SNX17 Sorting nexin-17, Sus scrofa

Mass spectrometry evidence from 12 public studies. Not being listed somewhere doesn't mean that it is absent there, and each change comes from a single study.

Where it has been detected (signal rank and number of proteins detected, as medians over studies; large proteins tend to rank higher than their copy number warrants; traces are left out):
lung upper lobe	#350 of 2900 (1 study)
lung lower lobe	#400 of 3200 (1 study)
kidney	#1000 of 3300 (1 study)
anterior pituitary cells	#1700 of 6400 (1 study)
artery	#1000 of 2100 (1 study)
lung	#2300 of 6100 (1 study)
breast	#1500 of 2200 (1 study)
liver	#2400 of 5600 (1 study)
pancreas	#3000 of 6900 (1 study)
lung	#2600 of 4600 (1 study)
caudate nucleus	#3200 of 5100 (1 study)
longissimus dorsi muscle	#3400 of 5100 (1 study)
pancreatic ductal organoids	#5400 of 8300 (1 study)

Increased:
Duchenne muscular dystrophy model (DMD exon 52 deletion) vs wild type, in skeletal muscle (tibialis cranialis) of 3.5-month-old pigs: 1.8-fold (n=3)